## Fabp7, Fatty acid-binding protein, brain, Mus musculus

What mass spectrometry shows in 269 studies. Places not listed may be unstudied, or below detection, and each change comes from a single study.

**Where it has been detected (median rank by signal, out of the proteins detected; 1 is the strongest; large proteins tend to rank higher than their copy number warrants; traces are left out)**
brainstem: no. 21 of 3300 (1 study)
dorsal root ganglion: no. 33 of 7900 (3 studies, 30 to 2200)
embryonic cerebral cortex: no. 42 of 6200 (2 studies, 35 to 49)
cortical GFP-negative cells: no. 36 of 3900 (2 studies, 30 to 41)
cortical cultures (Mus musculus with Human alphaherpesvirus 1): no. 39 of 4100 (1 study)
cortical neurons (Mus musculus with West Nile virus): no. 62 of 4800 (1 study)
hippocampal neurons: no. 82 of 7300 (2 studies, 59 to 100)
cortico-hippocampal neurons: no. 75 of 3800 (1 study)
spinal cord stem cell cultures: no. 88 of 4900 (1 study)
cortical neurons: no. 98 of 4900 (9 studies, middle half 46 to 160)
cortical cultures: no. 81 of 2700 (2 studies, 31 to 130)
inhibitory forebrain neurons: no. 97 of 3800 (1 study)
cortical astrocytes: no. 110 of 3900 (2 studies, 25 to 190)
neural progenitor cells: no. 88 of 2400 (3 studies, 29 to 1200)
neocortex: no. 150 of 5100 (1 study)
cortical projection neurons: no. 93 of 1400 (1 study)
suprachiasmatic nucleus: no. 100 of 1500 (1 study)
hippocampal slice culture: no. 120 of 1800 (1 study)
spinal cord neural stem cells: no. 230 of 5400 (1 study)
peritoneal macrophages: no. 290 of 6800 (1 study)
primary neurons: no. 270 of 5000 (2 studies, 85 to 450)
nucleus pulposus: no. 260 of 4300 (1 study)
astrocytes: no. 380 of 6800 (2 studies, 110 to 640)
olfactory bulb: no. 370 of 5200 (2 studies, 170 to 560)
Purkinje cells: no. 310 of 2600 (1 study)
retina: no. 550 of 5800 (7 studies, 170 to 1400)
neural stem cells: no. 450 of 3700 (4 studies, 7 to 870)
cultured hippocampal neurons: no. 520 of 4400 (1 study)
forebrain excitatory neurons: no. 590 of 4700 (1 study)
mixed forebrain culture: no. 570 of 3300 (1 study)
cerebellum: no. 680 of 4500 (10 studies, middle half 42 to 1200)
cortex: no. 720 of 4200 (3 studies, 460 to 1400)
blood plasma: no. 560 of 2400 (1 study)
peritoneal exudate cells: no. 840 of 4700 (1 study)
embryo head: no. 1100 of 7400 (1 study)
hypothalamus: no. 850 of 3900 (9 studies, middle half 560 to 940)
spinal cord: no. 850 of 3300 (5 studies, 37 to 1100)
cerebral cortex: no. 1200 of 4800 (14 studies, middle half 700 to 1800)
anterior presomitic mesoderm: no. 1600 of 7500 (1 study)
cochlea: no. 740 of 1300 (1 study)
brain: no. 1400 of 4400 (43 studies, middle half 870 to 1800)
posterior presomitic mesoderm: no. 1800 of 7400 (1 study)
hippocampus: no. 1400 of 4300 (39 studies, middle half 840 to 1700)
bone marrow-derived macrophages: no. 1700 of 6200 (3 studies, 1400 to 4300)
cerebrospinal fluid: no. 1000 of 2100 (2 studies, 820 to 1200)
frontal cortex: no. 1400 of 4200 (3 studies, 640 to 2900)
forebrain: no. 1500 of 4700 (2 studies, 540 to 2500)
prefrontal cortex: no. 1700 of 5600 (4 studies, 1100 to 2400)
corpus callosum: no. 1700 of 5100 (2 studies, 1600 to 1700)
preosteoclasts: no. 1800 of 5600 (1 study)
somites: no. 2100 of 7500 (1 study)
thalamus: no. 2400 of 8800 (1 study)
kidney tubules: no. 2000 of 6100 (2 studies, 1000 to 3000)
peritoneal mast cells: no. 1800 of 4700 (1 study)
peripheral nerve: no. 1500 of 2900 (1 study)
cancer-associated fibroblasts: no. 2000 of 5500 (1 study)
striatum: no. 2200 of 6100 (6 studies, 1200 to 4100)
dentate gyrus: no. 1700 of 3800 (2 studies, 830 to 2600)
dorsal root ganglion macrophages: no. 1200 of 1900 (1 study)
urine: no. 1300 of 2000 (1 study)
cultured microglia: no. 2700 of 7000 (1 study)
ventral tegmental area: no. 1900 of 3200 (1 study)
circle of Willis: no. 2300 of 4000 (1 study)
gonadal white adipocytes: no. 3100 of 7600 (1 study)
NCU10K cells: no. 2400 of 3600 (1 study)
head: no. 3100 of 5800 (1 study)
dentate gyrus granule cell layer: no. 2500 of 3700 (1 study)
hippocampal graft (Homo sapiens with Mus musculus): no. 3700 of 7600 (1 study)
gastruloids: no. 2800 of 4400 (1 study)
kidney: no. 3300 of 5800 (12 studies, middle half 2600 to 3500)
liver: no. 3200 of 5700 (35 studies, middle half 2300 to 3900)
pancreatic epithelial cells: no. 3200 of 5400 (1 study)
spleen: no. 4000 of 8200 (6 studies, 1200 to 4600)
microglia: no. 3600 of 6600 (6 studies, 450 to 5700)
neuroblastoma tumor: no. 4100 of 8200 (2 studies, 2100 to 6100)
B16 cells: no. 3600 of 5600 (1 study)
B16-F10 cells: no. 4200 of 7400 (1 study)
spinal cord macrophages: no. 4500 of 8400 (1 study)

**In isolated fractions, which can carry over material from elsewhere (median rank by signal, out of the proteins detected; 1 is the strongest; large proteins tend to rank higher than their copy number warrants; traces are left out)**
cortical cultures, culture medium (Mus musculus with Human alphaherpesvirus 1): no. 16 of 2600 (1 study)
cortical cultures, culture medium: no. 21 of 2500 (1 study)
astrocytes, culture medium: no. 65 of 3400 (1 study)
frontal cortex, synaptosomes: no. 71 of 3000 (1 study)
primary neurons, culture medium: no. 30 of 470 (1 study)
cortical neurons, membranes: no. 88 of 1900 (1 study)
early differentiated embryonic stem cells, chromatin: no. 220 of 4200 (1 study)
inferior colliculus, synaptosome-enriched P2 fraction: no. 270 of 4700 (1 study)
cortical neurons, axons: no. 160 of 1100 (1 study)
cortical neuron soma, soma: no. 450 of 5800 (1 study)
brain microvessels, microvascular fragments: no. 620 of 9100 (1 study)
cerebellar neurons, axons: no. 250 of 1100 (1 study)
hippocampus, cytosol: no. 740 of 7800 (1 study)
cerebral cortex, cytosol: no. 920 of 8200 (1 study)
hippocampus, synaptosomes: no. 920 of 5000 (3 studies, 860 to 1900)
cancer-associated fibroblasts, culture medium: no. 780 of 3400 (1 study)
brain, extracellular vesicles: no. 920 of 3700 (1 study)
cerebral cortex, synaptosomes: no. 1400 of 6400 (2 studies, 960 to 1900)
cerebral cortex, synaptoneurosomes: no. 1800 of 8600 (1 study)
cortical neuron neurites, neurites: no. 1300 of 4500 (1 study)

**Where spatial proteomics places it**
cytoplasm: liver

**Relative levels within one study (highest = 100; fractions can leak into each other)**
brain 100, kidney 20, liver 20
microglia 100, cultured microglia 11
cerebellum 100, hippocampus 52, cerebral cortex 41
brain 100, liver 20, kidney 20
brain 100, kidney 39, liver 29, spleen 18
dorsal root ganglion 100, dorsal spinal cord 10, sciatic nerve 1
fractions of neural stem cells: cytosol 100, whole 45, nucleus 4
olfactory bulb 100, frontal cortex 17, cerebellum 14, tectum 13, down to septum 3

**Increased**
cochleae of male BALB/c mice vs cochleae of adult male BALB/c mice; neonatal vs normal-hearing adult: 10× (n=3)
corpus callosum of mice; lysolecithin lesion at 7 dpi vs no injection: 5.3× (n=4)
corpus callosum of mice; lysolecithin lesion at 14 dpi vs no injection: 5.9× (n=5)
astrocytes cultured from postnatal cerebral cortex of C57BL/6J mice; EGF + bFGF vs bFGF alone (10-day culture): 1.9× (n=4)
mouse embryonic stem cell-derived gastruloids; 120 h vs 0 h: quantified only in 120 h (n=3)
mouse embryonic stem cell-derived gastruloids; 72 h vs 0 h: quantified only in 72 h (n=3)
mouse embryonic stem cell-derived gastruloids; 96 h vs 0 h: quantified only in 96 h (n=3)
medium conditioned for 24 h by gonadal white adipose tissue adipocytes from high-fat-diet-fed mice; medium from Atg7 knockout adipocytes vs medium from wild type adipocytes, both on high-fat diet: 4.9× (n=4)
hippocampus of female mice; Tg-SwDI vs wild type, both placebo treated: 1.5× (n=4)
kidney of C57BL/6J mice; 4 weeks vs 1 week of age: 1.5× (n=10)
liver of mice; CDAHFD vs regular chow: 2.2× (n=6)
liver of male C57BL/6 mice; CCl4 vs olive oil control: 1.7× (n=3)
liver of mice; advanced NASH (fibrotic) vs normal: 2.2× (n=8)
liver of Ldlr-deficient mice; high-fat diet vs regular chow diet, 6 months: 2.1× (n=6)
liver of adult male CD2F1 mice; C26 tumour-bearing cachexia vs PBS control, both vehicle-treated: 1.6× (n=4)
liver of adult male mice; fast food-mimicking diet vs low-fat diet, both at 22 °C for 16 weeks: 2.1× (n=6)
liver of mice; high-fat diet vs normal chow diet: 1.7× (n=8)
neocortex lysate of CD-1 mice; E15.5 vs E14: 1.8× (n=3)
photoreceptor segments of retinas from 2.5-month-old mice; rod-specific Vhl knockout vs control: 2.7× (n=6)
sciatic nerve of 4-week-old male mice; spared nerve injury vs sham surgery, 14 days after: 1.7× (n=6)

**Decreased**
brain of mice; aged vs postnatal day 25: 6.7× (n=3)
brain of C57BL/6J mice; 4 weeks vs 1 week of age: 6.2× (n=9)
brain of C57BL/6J mice; 8 weeks vs 4 weeks of age: 1.9× (n=10)
crude synaptic vesicle fraction from brains of mice; 3 months vs 1 month old, wild type: 3.1× (n=3)
crude synaptic vesicle fraction from brains of mice; 10 months vs 1 month old, wild type: 3.4× (n=3)
cerebral cortex of 6-week-old male mice; 7-nitroindazole vs untreated, in Cntnap2 knockout: 2.2× (n=4)
kidney of adult male C57BL/6 mice; sepsis-associated acute kidney injury vs sepsis without kidney injury, both 24 h after LPS: 2.1× (n=6)
liver of male C57BL/6 mice; NPLC0393 vs no NPLC0393, both with CCl4: 1.4× (n=3)
livers of adult female mice after 24 h fasting; hepatocyte Tsc1 knockout with RagA GTP vs wild type: 1.4× (n=4)
allograft tumors of mouse melanoma cells grown in C57BL/6 mice; Ndufs4 knockout vs non-targeting control: 1.6× (n=4)
neural retina of mice at postnatal day 18; rd10 (vehicle-treated) vs normal C57BL/6J: 1.5× (n=4)
primary hepatocytes isolated from liver of adult male C57BL/6NTac mice and 2D-cultured vs liver of adult male C57BL/6NTac mice; 24 h 2D culture of primary hepatocytes vs whole liver: quantified only in Liver (n=8)
neural retina of mice; AdipoR1 knockout vs wild type: quantified only in WT retina (n=6)
sciatic nerve of C57BL/6J mice; 14-week-old vs 4-week-old females: 1.9× (n=3)

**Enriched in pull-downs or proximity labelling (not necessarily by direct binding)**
streptavidin pull-downs of biotinylated proteins from cultured mouse embryonic cortical neurons; Myc-BirA*-TRIM67 deltaRING pull-down vs Myc-BirA* alone: 2.4× (n=2)
anti-Sox2 ChIP-SICAP pull-downs from neurons differentiated in culture from mouse embryonic stem cells (day 10) vs anti-IgG ChIP-SICAP pull-downs from neurons differentiated in culture from mouse embryonic stem cells (day 10); Sox2 pull-down vs IgG control: quantified only in Sox2 neurons (n=2)

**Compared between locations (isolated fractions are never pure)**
Mus musculus; brain capillary fraction vs whole brain lysate: 8.7× lower (n=4)
Mus musculus; isolated brain endothelial cells vs full brain tissue: 19× lower (n=4)
Mus musculus; GFP-positive interneurons vs GFP-negative cells, both sham: 1.7× lower (n=6)
Mus musculus; dorsal spinal cord vs dorsal root ganglia: 10× lower (n=6)
Mus musculus; cranial vs spinal motor neurons, both untreated at 0 h: 2.2× lower (n=2)
FACS-sorted cells from mouse embryonic stem cell-derived gastruloids; GFP-positive vs reporter-negative cells: 3.8× lower (n=3)
Mus musculus; kidney vs brain: 5.1× lower (n=2)
Mus musculus; kidney vs brain: 5.2× lower (n=2)
Mus musculus nuclear extract; kidney vs liver, ZT4: 1.6× higher (n=3)
Mus musculus nuclear extract; kidney vs liver, ZT7: 2.4× higher (n=3)
Mus musculus; liver vs brain: 5.1× lower (n=2)
Mus musculus; liver vs brain: 4.9× lower (n=2)
mouse neural stem cells; nucleus vs whole cell input: 11× lower (n=4)
mouse neural stem cells; nucleus vs cytosol: 24× lower (n=4)